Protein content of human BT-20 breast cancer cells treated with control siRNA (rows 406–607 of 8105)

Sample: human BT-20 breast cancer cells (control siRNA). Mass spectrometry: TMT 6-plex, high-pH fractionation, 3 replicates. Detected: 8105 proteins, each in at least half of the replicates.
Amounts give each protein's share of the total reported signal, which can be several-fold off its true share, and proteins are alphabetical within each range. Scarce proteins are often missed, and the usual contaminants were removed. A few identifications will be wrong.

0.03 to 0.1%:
Gene	Protein
ACAD9	Complex I assembly factor ACAD9, mitochondrial
ACAT1	Acetyl-CoA acetyltransferase, mitochondrial
ACIN1	Apoptotic chromatin condensation inducer in the nucleus
ACO2	Aconitate hydratase, mitochondrial
ACSL1	Long-chain-fatty-acid--CoA ligase 1
AFG3L2	Mitochondrial inner membrane m-AAA protease component AFG3L2
AGPS	Alkyldihydroxyacetonephosphate synthase, peroxisomal
AGRN	Agrin
ANP32A	Acidic leucine-rich nuclear phosphoprotein 32 family member A
AP1G1	AP-1 complex subunit gamma-1
AP2M1	AP-2 complex subunit mu
ARCN1	Archain 1, isoform CRA_a
ARF4	ADP-ribosylation factor 4
ASCC3	Activating signal cointegrator 1 complex subunit 3
ATAD3A	ATPase family AAA domain-containing protein 3A
ATP5F1C	ATP synthase F(1) complex subunit gamma, mitochondrial
ATP6V1A	V-type proton ATPase catalytic subunit A
BAZ1B	Tyrosine-protein kinase BAZ1B
BCL2L2	Bcl-2-like protein 2
BCLAF1	Bcl-2-associated transcription factor 1
BZW1	eIF5-mimic protein 2
CACYBP	Calcyclin-binding protein
CAD	Multifunctional protein CAD
CAPN2	Calpain-2 catalytic subunit
CAT	Catalase
CBX3	Chromobox protein homolog 3
CCAR1	Cell division cycle and apoptosis regulator protein 1
CCDC47	PAT complex subunit CCDC47
CDC5L	Cell division cycle 5-like protein
CHCHD3	MICOS complex subunit MIC19
CLIC1	Chloride intracellular channel protein 1
CNOT1	CCR4-NOT transcription complex subunit 1
COPB1	Coatomer subunit beta
COPB2	Coatomer subunit beta'
COPG1	Coatomer subunit gamma-1
CORO1C	Coronin-1C
CYFIP1	Cytoplasmic FMR1-interacting protein 1
DDOST	Dolichyl-diphosphooligosaccharide--protein glycosyltransferase 48 kDa subunit
DDX19A	ATP-dependent RNA helicase DDX19A
DDX27	Probable ATP-dependent RNA helicase DDX27
DDX6	Probable ATP-dependent RNA helicase DDX6
DEK	Protein DEK
DIDO1	Death-inducer obliterator 1
DNAJA2	DnaJ homolog subfamily A member 2
ECH1	Delta(3,5)-Delta(2,4)-dienoyl-CoA isomerase, mitochondrial
EDC4	Enhancer of mRNA-decapping protein 4
EIF2S1	Eukaryotic translation initiation factor 2 subunit 1
EIF2S2	Eukaryotic translation initiation factor 2 subunit 2
EIF3C	Eukaryotic translation initiation factor 3 subunit C
EIF4A2	Eukaryotic initiation factor 4A-II
EMC1	ER membrane protein complex subunit 1
EPB41L1	Band 4.1-like protein 1
ESYT2	Extended synaptotagmin-2
ETF1	Eukaryotic peptide chain release factor subunit 1
FBL	rRNA 2'-O-methyltransferase fibrillarin
GARS1	Glycine--tRNA ligase
GART	Trifunctional purine biosynthetic protein adenosine-3
GFPT1	Glutamine--fructose-6-phosphate aminotransferase [isomerizing] 1
GMPS	GMP synthase [glutamine-hydrolyzing]
GNAI2	Guanine nucleotide-binding protein G(i) subunit alpha-2
GOLGA2	Golgin subfamily A member 2
GSN	Gelsolin
GSPT1	Eukaryotic peptide chain release factor GTP-binding subunit ERF3A
GSS	Glutathione synthetase
HACD3	Very-long-chain (3R)-3-hydroxyacyl-CoA dehydratase 3
HCFC1	HCF N-terminal chain 5
HDAC2	Histone deacetylase 2
HEXB	Beta-hexosaminidase subunit beta
HNRNPL	Heterogeneous nuclear ribonucleoprotein L
HSD17B12	Very-long-chain 3-oxoacyl-CoA reductase
HSDL2	Hydroxysteroid dehydrogenase-like protein 2
HTATSF1	17S U2 SnRNP complex component HTATSF1
IDH3A	Isocitrate dehydrogenase [NAD] subunit alpha, mitochondrial
ILF2	Interleukin enhancer-binding factor 2
IPO5	Importin-5
IPO7	Importin-7
KIAA0368	Proteasome-associated protein ECM29 homolog
KIAA1217	Sickle tail protein homolog
LAMC1	Laminin subunit gamma-1
LAP3	Cytosol aminopeptidase
LMAN2	Vesicular integral-membrane protein VIP36
LOC101060211	Cancer/testis antigen family 45 member A4/A6
LONP1	Lon protease homolog, mitochondrial
LRRC59	Leucine-rich repeat-containing protein 59
MARCKS	Myristoylated alanine-rich C-kinase substrate
MARS1	Methionine--tRNA ligase, cytoplasmic
MCM5	DNA replication licensing factor MCM5
MGST1	Microsomal glutathione S-transferase 1
MOV10	Helicase MOV-10
MSH6	DNA mismatch repair protein Msh6
MTDH	Protein LYRIC
MTREX	Exosome RNA helicase MTR4
MYL6	Myosin light polypeptide 6
MYOF	Myoferlin
NAMPT	Nicotinamide phosphoribosyltransferase
NCAPD2	Condensin complex subunit 1
NCEH1	Neutral cholesterol ester hydrolase 1
NKRF	NF-kappa-B-repressing factor
NOP2	28S rRNA (cytosine(4447)-C(5))-methyltransferase
NOP56	Nucleolar protein 56
NOP58	Nucleolar protein 58
NPEPPS	Puromycin-sensitive aminopeptidase
NQO1	NAD(P)H dehydrogenase [quinone] 1
NUDC	Nuclear migration protein nudC
NUP155	Nuclear pore complex protein Nup155
NUP205	Nuclear pore complex protein Nup205
NUP98	Nuclear pore complex protein Nup98-Nup96
PC	Pyruvate carboxylase, mitochondrial
PCNA	Proliferating cell nuclear antigen
PCYOX1	Prenylcysteine oxidase 1
PDCD6IP	Programmed cell death 6-interacting protein
PDHB	Pyruvate dehydrogenase E1 component subunit beta, mitochondrial
PGAM1	Phosphoglycerate mutase 1
PITRM1	Presequence protease, mitochondrial
PKP3	Plakophilin-3
PLIN3	Perilipin-3
PLOD1	Procollagen-lysine,2-oxoglutarate 5-dioxygenase 1
PLXNB2	Plexin-B2
POLR2A	DNA-directed RNA polymerase II subunit RPB1
PPA1	Inorganic pyrophosphatase
PPP2R1A	Serine/threonine-protein phosphatase 2A 65 kDa regulatory subunit A alpha isoform
PRDX2	Peroxiredoxin-2
PRKCD	Protein kinase C delta type
PRMT1	Protein arginine N-methyltransferase 1
PRPF6	Pre-mRNA-processing factor 6
PSAP	Saposin-D
PSIP1	PC4 and SFRS1-interacting protein
PSMA1	Proteasome subunit alpha type-1
PSMA4	Proteasome subunit alpha type-4
PSMA6	Proteasome subunit alpha type-6
PSMA7	Proteasome subunit alpha type-7
PSMC1	26S proteasome regulatory subunit 4
PSMC2	26S proteasome regulatory subunit 7
PSMC4	26S proteasome regulatory subunit 6B
PSMC5	26S proteasome regulatory subunit 8
PSMD1	26S proteasome non-ATPase regulatory subunit 1
PSMD11	26S proteasome non-ATPase regulatory subunit 11
PSMD13	26S proteasome non-ATPase regulatory subunit 13
PSMD3	26S proteasome non-ATPase regulatory subunit 3
PTGFRN	Prostaglandin F2 receptor negative regulator
PTK7	Inactive tyrosine-protein kinase 7
PUF60	Poly(U)-binding-splicing factor PUF60
RAB11A	Ras-related protein Rab-11A
RAB18	Ras-related protein Rab-18
RAB2A	Ras-related protein Rab-2A
RAB3GAP2	Rab3 GTPase-activating protein non-catalytic subunit
RBM25	RNA-binding protein 25
RIF1	Telomere-associated protein RIF1
RNF213	E3 ubiquitin-protein ligase RNF213
RPL13	Large ribosomal subunit protein eL13
RPL7A	Large ribosomal subunit protein eL8
RPS11	Small ribosomal subunit protein uS17
RPS13	Small ribosomal subunit protein uS15
RPS9	Small ribosomal subunit protein uS4
RTCB	RNA-splicing ligase RtcB homolog
RUVBL1	RuvB-like 1
SCPEP1	Retinoid-inducible serine carboxypeptidase
SEPTIN2	Septin-2
SEPTIN7	Septin-7
SERBP1	SERPINE1 mRNA-binding protein 1
SF3A3	Splicing factor 3A subunit 3
SLC25A3	Solute carrier family 25 member 3
SLC3A2	Amino acid transporter heavy chain SLC3A2
SLTM	SAFB-like transcription modulator
SMARCC2	SWI/SNF complex subunit SMARCC2
SMCHD1	Structural maintenance of chromosomes flexible hinge domain-containing protein 1
SNRNP70	U1 small nuclear ribonucleoprotein 70 kDa
SON	Protein SON
SPATS2L	SPATS2-like protein
SQOR	Sulfide:quinone oxidoreductase, mitochondrial
SRP72	Signal recognition particle subunit SRP72
SSBP1	Single-stranded DNA-binding protein, mitochondrial
ST13	Hsc70-interacting protein
STAT1	Signal transducer and activator of transcription 1-alpha/beta
STAU1	Double-stranded RNA-binding protein Staufen homolog 1
STRAP	Serine-threonine kinase receptor-associated protein
STT3A	Dolichyl-diphosphooligosaccharide--protein glycosyltransferase subunit STT3A
SUB1	Activated RNA polymerase II transcriptional coactivator p15
SUCLG2	Succinate--CoA ligase [GDP-forming] subunit beta, mitochondrial
TBRG4	FAST kinase domain-containing protein 4
TJP1	Tight junction protein 1 (Zona occludens 1), isoform CRA_a
TMED10	Transmembrane emp24 domain-containing protein 10
TNS3	Tensin-3
TRA2B	Transformer-2 protein homolog beta
TRIM25	E3 ubiquitin/ISG15 ligase TRIM25
TRIM28	Transcription intermediary factor 1-beta
TRIP12	E3 ubiquitin-protein ligase TRIP12
U2SURP	U2 snRNP-associated SURP motif-containing protein
UBTF	Nucleolar transcription factor 1
UGDH	UDP-glucose 6-dehydrogenase
UGT1A6	UDP-glucuronosyltransferase 1A6
USO1	General vesicular transport factor p115
USP14	Ubiquitin carboxyl-terminal hydrolase 14
USP47	Ubiquitin carboxyl-terminal hydrolase 47
UTRN	Utrophin
VAPB	Vesicle-associated membrane protein-associated protein B/C
VPS13C	Intermembrane lipid transfer protein VPS13C
VPS35	Vacuolar protein sorting-associated protein 35
XRN2	5'-3' exoribonuclease 2
YARS1	Tyrosine--tRNA ligase, cytoplasmic
YBX1	Y-box-binding protein 1
YWHAH	14-3-3 protein eta